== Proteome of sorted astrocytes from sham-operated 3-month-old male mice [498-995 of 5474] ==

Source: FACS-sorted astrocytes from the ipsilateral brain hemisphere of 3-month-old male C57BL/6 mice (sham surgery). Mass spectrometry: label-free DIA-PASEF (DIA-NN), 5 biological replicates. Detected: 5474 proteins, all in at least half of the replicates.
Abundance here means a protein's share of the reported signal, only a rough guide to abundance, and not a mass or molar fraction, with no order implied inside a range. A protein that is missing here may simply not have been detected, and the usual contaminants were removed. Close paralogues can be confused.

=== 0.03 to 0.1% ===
* Acad8
* Acadvl
* Acot13
* Add1
* Adh5
* Aldh1a1
* Anxa6
* Bckdha
* Calb2
* Cap1
* Cmc1
* Crip2
* Eef1g
* Erlin2
* Erp29
* Fabp7
* Fasn
* Fbxo2
* Gja1
* Grm3
* Gsn
* Hbb-bs
* Hexb
* Hibch
* Hp1bp3
* Hsbp1
* Hspb1
* Idi1
* Impa1
* Mccc1
* Mocs3
* Mtarc2
* Myl12b
* Ndufa12
* Ndufa5
* Ndufa9
* Ndufb11
* Nfia
* Nsfl1c
* Nudt21
* Ppp1cb
* Ppp2ca
* Ppp2r1a
* Prodh
* Psip1
* Psmb4
* Rab18
* Rab2a
* Rab5a
* Rbm14
* Rpl6
* Rplp0
* Rps10
* Rps12
* Rps19
* Sec61g
* Septin7
* Sf3b3
* Snta1
* Spr
* Tf
* Thy1
* Tmed4
* Tmed9
* Ttyh1
* Uqcrq
* Vapb
* Vcl

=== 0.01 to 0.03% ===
* Abcb6
* Abhd14b
* Abi1
* Acad12
* Acad9
* Acat2
* Acin1
* Aco1
* Acot7
* Acp1
* Acsl3
* Actl6a
* Actn4
* Actr2
* Actr3
* Acyp2
* Add3
* Adk
* Aga
* Agl
* Aifm1
* Ak4
* Akr1b1
* Akr7a2
* Alb
* Anp32e
* Anxa1
* Ap2b1
* Appl2
* Arg1
* Arl3
* Arpc4
* Arsb
* Aspa
* Atad1
* Atp1a3
* Atp4a
* Atp6v0d1
* Atp6v1a
* Atp6v1b2
* Atp6v1g1
* Auh
* Basp1
* Bcas2
* Bpnt2
* Btf3l4
* Bub3
* C1qtnf5
* Cadm1
* Cadm4
* Camk2g
* Cand1
* Capns1
* Caprin1
* Carhsp1
* Cbr3
* Ccar2
* Cct2
* Cct3
* Cct5
* Cct6a
* Cd81
* Cdc42ep4
* Cdk5rap2
* Cend1
* Cep170
* Cfl2
* Chdh
* Chmp4b
* Clasp1
* Clic4
* Clpp
* Clta
* Cltb
* Clybl
* Cmpk1
* Cndp2
* Cnn3
* Coq9
* Cotl1
* Cpa4
* Cpsf1
* Cpsf6
* Crat
* Crocc2
* Crym
* Cryz
* Csnk2b
* Cstb
* Cstf2
* Ctbp1
* Ctsb
* Cyb5r3
* Dag1
* Dazap1
* Dbt
* Dctn1
* Ddost
* Ddx1
* Ddx3y
* Dguok
* Dhrs1
* Dhrs4
* Dhrs7
* Dnajb6
* Dst
* Dtna
* Dusp3
* Dync1h1
* Dync1li2
* Echdc1
* Eftud2
* Eif1
* Eif3k
* Eif4a3
* Elavl3
* Elob
* Eloc
* Emc8
* Endod1
* Eno2
* Eno3
* Entpd2
* Ephx2
* Eps15
* Eps15l1
* Erp44
* Esd
* Esyt1
* Etnppl
* Ewsr1
* Fahd1
* Fam177a1
* Farp1
* Fdxr
* Fech
* Fhl1
* Flna
* Flnb
* Fscn1
* Fubp1
* Fubp3
* G6pdx
* Gcdh
* Gcsh
* Get3
* Glg1
* Glrx5
* Gmfb
* Gna13
* Gnaq
* Gnas
* Gng5
* Gphn
* Gpm6a
* Gpm6b
* Gpr37l1
* Gpx4
* Grpel1
* Gss
* Gsta4
* Hars1
* Hars2
* Hdgf
* Hdhd2
* Hdhd5
* Hdlbp
* Hebp1
* Hepacam
* Hint2
* Hmga1
* Hmgb1
* Hnrnph2
* Hsd11b1
* Hsd17b12
* Hsdl2
* Hspa1a
* Hspa4
* Hspa4l
* Hyou1
* Ighg2c
* Ilf2
* Ilf3
* Isca2
* Kbtbd11
* Kcnj10
* Kgd4
* Kpna3
* Kpnb1
* Ktn1
* Kyat3
* Lamb2
* Lamtor1
* Letm1
* Lman1
* Lman2
* Lrpap1
* Lsm2
* Luc7l2
* Lyrm4
* Lzic
* Macf1
* Macrod1
* Map1a
* Map1lc3b
* Mapk1
* Mapk3
* Mapre1
* Mapre2
* Mapt
* Mcee
* Mcfd2
* Me1
* Mgll
* Mink1
* Mlec
* Mlycd
* Mmab
* Mpst
* Mrpl12
* Msi1
* Msn
* Mthfd1
* Mtx2
* Mydgf
* Myl1
* Myl9
* Naaa
* Naga
* Nap1l4
* Napa
* Naxd
* Ndrg1
* Ndufa7
* Ndufa8
* Ndufb1
* Ndufb6
* Ndufb7
* Ndufb9
* Nebl
* Nedd8
* Nelfcd
* Nfs1
* Nfu1
* Nid1
* Nipsnap1
* Nme2
* Nmral1
* Nnt
* Nomo1
* Npepps
* Nptn
* Nras
* Nsf
* Numa1
* Nup153
* Nup93
* Ogdhl
* Oplah
* Pabpn1
* Paics
* Palm
* Pals2
* Papss1
* Pccb
* Pcmt1
* Pcyox1
* Pdcd5
* Pdcd6
* Pdk2
* Pfdn1
* Pfdn6
* Pfkp
* Pgm5
* Phb2
* Phpt1
* Phyhipl
* Pitpna
* Pld3
* Plec
* Plpp3
* Por
* Ppa1
* Ppid
* Ppp1ca
* Ppp3ca
* Ppp3r1
* Psma2
* Psma3
* Psma4
* Psma6
* Psmb2
* Psmb3
* Psmb5
* Psmb6
* Psmb7
* Psmd14
* Psmd4
* Psme1
* Ptbp1
* Ptbp2
* Ptcd3
* Ptgds
* Ptges3
* Ptpa
* Ptpn11
* Puf60
* Purb
* Pvalb
* Pycr2
* Uncharacterized protein C1orf198 homolog (Q8C3W1)
* Rab14
* Rab1b
* Rab31
* Rab33b
* Rab5b
* Rad23b
* Rbm8a
* Rbmxl1
* Rbp1
* Rexo2
* Rhoa
* Rhog
* Rlbp1
* Rmdn1
* Rnh1
* Rpl12
* Rpl17
* Rpl22
* Rpl26
* Rpl27
* Rpl27a
* Rpl38
* Rpl7
* Rpl7a
* Rpl9
* Rpn2
* Rps13
* Rps14
* Rps15a
* Rps16
* Rps18
* Rps27
* Rps28
* Rps4x
* Rps9
* Rrbp1
* Rtcb
* Rtn4
* RTRAF
* S100a11
* S100a14
* S100a16
* S100a6
* Samm50
* Sarnp
* Scarb2
* Scg3
* Sec14l2
* Septin3
* Septin4
* Septin5
* Serpinh1
* Set
* Sf3a3
* Sf3b2
* Sf3b4
* Sf3b5
* Sf3b6
* Sfxn1
* Shmt2
* Sirt2
* Skp1
* Slc25a12
* Slc38a3
* Smc3
* Snca
* Sncb
* Snrpa1
* Snrpd2
* Snrpn
* Snx27
* Snx3
* Sparcl1
* Sri
* Srm
* Srsf2
* Srsf9
* Ssr4
* Stau1
* Stoml2
* Stx7
* Stxbp1
* Suox
* Tagln2
* Tcp1
* Tecr
* Them4
* Thrap3
* Timm10
* Tln1
* Tln2
* Tmod2
* Tmsb4x
* Tmx3
* Tor1aip1
* Tpd52
* Tpd52l2
* Tpm4
* Tpp1
* Tpr
* Tpt1
* Tra2a
* Trmt112
* Tubb3
* Txndc12
* U2af2
* U2surp
* Ube2v1
* Ubqln1
* Ubqln2
* Ubxn1
* Ufm1
* Upf1
* Utrn
* Vat1
* Vma21
* Vta1
* Wdr1
* Zzef1